**RHTO_05742 (Prefoldin domain protein) in Rhodotorula toruloides**

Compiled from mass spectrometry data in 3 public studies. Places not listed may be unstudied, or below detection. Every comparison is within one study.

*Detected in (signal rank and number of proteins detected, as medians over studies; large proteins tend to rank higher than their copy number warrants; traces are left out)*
• cultured cells — no. 1400 of 2600 (2 studies, 1200 to 1700)

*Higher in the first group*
• xylose vs glucose as sole carbon source [Rhodotorula toruloides CBS 14 cells grown in batch bioreactor cultures under nitrogen limitation]: 1.6x (n=3)
• 120 h stationary phase vs 48 h exponential phase [Rhodotorula toruloides cells grown on xylose in batch bioreactors]: 1.6x (n=3)
• 168 h late stationary phase vs 48 h exponential phase [Rhodotorula toruloides cells grown on xylose in batch bioreactors]: 1.6x (n=3)